**Selenoprotein M (Selenom) in Mus musculus**

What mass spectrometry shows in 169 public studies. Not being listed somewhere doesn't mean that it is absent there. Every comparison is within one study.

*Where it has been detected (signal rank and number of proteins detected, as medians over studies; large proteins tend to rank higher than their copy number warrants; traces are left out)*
* Paneth cells (Mus musculus with Salmonella enterica): #320 of 4600 (1 study)
* Paneth cells: #340 of 4600 (1 study)
* orthotopic ovarian tumor: #180 of 930 (1 study)
* large intestine: #780 of 7300 (1 study)
* cerebral microvessels: #440 of 2300 (1 study)
* granulosa cells: #600 of 3200 (1 study)
* intestine: #1000 of 7800 (2 studies, 630 to 1400)
* kidney glomerulus: #1400 of 8800 (1 study)
* small intestine: #1200 of 6900 (1 study)
* cerebrospinal fluid: #660 of 1900 (4 studies, 580 to 830)
* pancreatic islets: #1200 of 5900 (5 studies, 680 to 5600)
* intestinal epithelial cells: #1500 of 7300 (1 study)
* Purkinje cells: #950 of 2600 (1 study)
* colon secretory progenitor cells: #640 of 1100 (1 study)
* cerebellum: #1400 of 5500 (7 studies, 980 to 1600)
* lung fibroblasts: #1700 of 7100 (1 study)
* colon: #1800 of 7500 (5 studies, 1600 to 2900)
* MIN6 cells: #1600 of 5600 (2 studies, 1100 to 2100)
* pancreas: #1900 of 7400 (2 studies, 1700 to 2100)
* intestinal crypts: #1400 of 4100 (1 study)
* glomerulus: #2000 of 7400 (2 studies, 1500 to 2400)
* aorta: #1600 of 4800 (1 study)
* brain endothelial cells: #1700 of 4900 (4 studies, 1300 to 1900)
* cortex: #2000 of 6700 (1 study)
* dentate gyrus: #1700 of 4700 (1 study)
* hypothalamus: #2200 of 6700 (4 studies, 1900 to 3000)
* colon absorptive progenitor cells: #1100 of 1600 (1 study)
* calvarial osteoblasts: #2000 of 4800 (1 study)
* skin: #2100 of 5500 (2 studies, 1800 to 2500)
* olfactory bulb: #1500 of 2800 (1 study)
* dentate gyrus granule cell layer: #1800 of 3700 (1 study)
* spermatocytes: #2500 of 7000 (1 study)
* cecum: #2000 of 4200 (1 study)
* submandibular gland: #2000 of 3900 (1 study)
* stomach: #2800 of 7700 (3 studies, 1500 to 3000)
* cerebral cortex: #2700 of 6800 (5 studies, 1300 to 4700)
* hippocampal CA pyramidal cell layer: #2000 of 3800 (1 study)
* brain: #2600 of 5900 (26 studies, middle half 2200 to 3000)
* gonadal adipose tissue: #2700 of 6400 (1 study)
* sublingual gland: #2100 of 3900 (1 study)
* astrocytes: #2800 of 6800 (2 studies, 2500 to 3200)
* pericytes: #2400 of 5000 (1 study)
* Y1 cells: #2000 of 3400 (1 study)
* skin fibroblasts: #2600 of 5400 (1 study)
* dorsal root ganglion: #3100 of 7900 (3 studies, 3100 to 4600)
* hippocampus: #2800 of 6000 (15 studies, middle half 2400 to 4200)
* colon epithelial cells: #2800 of 5800 (4 studies, 2000 to 4100)
* jejunum: #2700 of 5400 (3 studies, 2200 to 3400)
* hippocampal neurons: #3200 of 7300 (2 studies, 2300 to 4200)
* skeletal muscle: #2800 of 5600 (4 studies, 1400 to 4800)
* muscle: #2300 of 3500 (1 study)
* mixed forebrain culture: #2300 of 3300 (1 study)
* retina: #2600 of 4500 (2 studies, 2200 to 3000)
* proximal colon: #3100 of 5900 (1 study)
* right atrium: #2900 of 5500 (1 study)
* left atrium: #3000 of 5500 (1 study)
* striatum: #3000 of 5700 (3 studies, 2600 to 5400)
* heart: #2800 of 4800 (9 studies, middle half 2700 to 3100)
* circle of Willis: #2600 of 4000 (1 study)
* femur: #2500 of 3700 (2 studies, 760 to 4200)
* sciatic nerve: #3400 of 6800 (4 studies, 1500 to 5000)
* neural progenitor cells: #3300 of 6300 (1 study)
* thalamus: #4000 of 8800 (1 study)
* γδT17 cells: #3400 of 6100 (1 study)
* lung: #3600 of 6600 (9 studies, middle half 3000 to 4200)
* kidney: #3800 of 7100 (8 studies, middle half 2500 to 4400)
* testis: #4200 of 8400 (3 studies, 3100 to 6300)
* subcutaneous white adipose tissue: #3600 of 6100 (3 studies, 2600 to 5500)
* spermatogonia: #4000 of 7300 (1 study)
* colon epithelium (Mus musculus with Citrobacter rodentium): #3800 of 6300 (1 study)
* ovary: #4000 of 6900 (2 studies, 4000 to 4100)
* ileum: #3900 of 6100 (1 study)
* forearm bone: #4000 of 6400 (1 study)
* nucleus accumbens: #3700 of 5400 (1 study)
* distal colon: #3900 of 6000 (1 study)
* glomeruli: #5200 of 9700 (1 study)
* Hepa 1-6 cells: #4700 of 7800 (1 study)
* gonadal white adipocytes: #4700 of 7600 (1 study)
* fibroblasts: #4800 of 7900 (1 study)
* hepatoma cells: #5000 of 8600 (1 study)
* spleen: #5000 of 8500 (4 studies, 3900 to 5500)
* kidney tubules: #4500 of 6600 (1 study)
* forebrain: #4800 of 7600 (1 study)
* embryo head: #5000 of 7400 (1 study)
* liver: #5900 of 9600 (2 studies, 4800 to 7100)

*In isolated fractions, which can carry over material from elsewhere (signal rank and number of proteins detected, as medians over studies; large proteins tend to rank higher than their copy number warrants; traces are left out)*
* hippocampus, synaptosomes: #960 of 8100 (1 study)
* cerebral cortex, synaptosomes: #1300 of 8100 (1 study)
* cerebral cortex, cytosol: #1300 of 8200 (1 study)
* hippocampus, cytosol: #1300 of 7800 (1 study)
* bone marrow, membranes: #1700 of 8500 (1 study)
* small intestinal epithelial cells, membranes: #1600 of 6400 (1 study)

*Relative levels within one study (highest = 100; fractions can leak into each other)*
* left atrium 100, right atrium 93, right ventricle 41, left ventricle 31
* cerebellum 100, hippocampus 55, cerebral cortex 38
* brain 100, kidney 49, liver 35
* large intestine 100, brain 40, kidney 30, subcutaneous white adipose tissue 24, down to liver 6

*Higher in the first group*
* D-alpha-hydroxybutyrate vs control, in activated CD8+ T cells isolated from spleen and lymph nodes of mice: quantified only in DAHB (n=3)
* C. rodentium-attached vs non-attached cells, CRM12 infection at 6 dpi, in EpCAM+ colonic epithelial cells sorted from distal colon of C57BL/6 mice: 1.5x (n=3)
* heterozygous Chchd10 mutant knock-in vs wild type, in heart tissue of mice: 2x (n=4)
* AAV wild-type Rbm20 vs PBS, in wild-type mice, in hearts of mice: 3.4x (n=4)
* Rbm20-R636Q homozygous (DCM) vs wild type, both given PBS, in hearts of mice: 2.8x (n=4)
* type 2 diabetes (DMSO vehicle) vs healthy control, in hippocampus of adult mice: 1.6x (n=4)
* GLP-1RA/tesaglitazar conjugate vs vehicle, in hypothalamus of male diet-induced obese C57BL/6J mice: 1.6x (n=5)
* 450 mOsm/l medium vs 350 mOsm/l control, both at 37 °C, in quiescent primary lung fibroblasts from mice, grown to confluence in culture: 1.4x (n=2)
* IL-4 vs untreated, in cultured primary mouse mast cells: 2.4x (n=4)
* IgE and IL-4 vs untreated, in cultured primary mouse mast cells: 2.7x (n=4)
* IgE and IL-33 vs untreated, in cultured primary mouse mast cells: 2.5x (n=4)
* IL-4 and IL-33 vs untreated, in cultured primary mouse mast cells: 3.7x (n=4)
* IgE, IL-4 and IL-33 vs untreated, in cultured primary mouse mast cells: 3.2x (n=4)
* beta-cell Atg7 knockout vs littermate control, in islets of Langerhans from young adult mice: 2.2x (n=3)
* high-fat diet, L-NAME and chronic hypoxia vs standard chow diet, in right ventricle of adult mice: 1.6x (n=4)
* proximal tubule megalin deletion vs Cre-negative control, before cardiac arrest and CPR, in 24 h urine collections from adult LRP2(fl/fl);apoE-Cre mice: 10x (n=2)
* IL-1β and IL-23 (psoriatic) vs IL-7 alone (homeostatic), in in vitro-expanded IL-17-producing γδ T cells from mouse lymph nodes: 2x (n=12)

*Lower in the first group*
* Compound 27 Elovl1 inhibitor (7 days) vs vehicle, in membrane fraction of bone marrow cells from INR leukemic mice co-cultured with bone marrow endothelial cells: 1.9x (n=3)
* germ-free vs conventional microbiota, in cecum of adult female C57BL/6J mice: 4.8x (n=7)
* Citrobacter rodentium infection (14 days) vs uninfected, in epithelial Dhps-deleted mice, in isolated colonic epithelial cells of mice: 7.9x (n=3)
* epithelial Dhps deletion vs floxed control, both infected with Citrobacter rodentium, in isolated colonic epithelial cells of mice: 9.1x (n=3)
* wild-type C. rodentium-attached cells (6 dpi) vs uninfected, in EpCAM+ colonic epithelial cells sorted from distal colon of C57BL/6 mice: 1.7x (n=3)
* CRM12 C. rodentium-attached cells (6 dpi) vs uninfected, in EpCAM+ colonic epithelial cells sorted from distal colon of C57BL/6 mice: 1.4x (n=3)
* CCDC134 knockout vs control sgRen, in Hoxb8-immortalized myeloid progenitors from C57BL/6 mice differentiated into macrophages in culture: 1.7x (n=4)
* treated vs untreated, in proximal colon of mice: 1.5x (n=8)

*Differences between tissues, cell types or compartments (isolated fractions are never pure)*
* isolated brain endothelial cells vs full brain tissue, in Mus musculus: 1.6x higher (n=4)
* secretory progenitors and deep crypt secretory cells vs stem cells, in Mus musculus: quantified only in SecPDG (n=3)
* distal vs proximal colon epithelium, in Mus musculus: 2.2x lower (n=4)
* kidney vs brain, in Mus musculus: 2.1x lower (n=2)
* left atrium vs left ventricle, in heart tissue of mice: 3.2x higher (n=3)
* liver vs brain, in Mus musculus: 2.9x lower (n=2)
* right atrium vs right ventricle, in heart tissue of mice: 2.2x higher (n=3)